## Putative small-conductance mechanosensitive channel protein (aefA) in Pseudomonas aeruginosa

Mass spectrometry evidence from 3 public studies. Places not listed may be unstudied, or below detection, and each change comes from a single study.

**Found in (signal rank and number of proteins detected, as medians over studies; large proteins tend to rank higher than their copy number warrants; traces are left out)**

• cultured cells	no. 1400 of 3500 (2 studies)
• pellicle biofilm	no. 1300 of 1800 (1 study)

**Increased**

• nutrient-replete growth vs 48 h nitrogen starvation — Pseudomonas aeruginosa UCBPP-PA14 cells in MOPS minimal medium — 1.5× (n=4)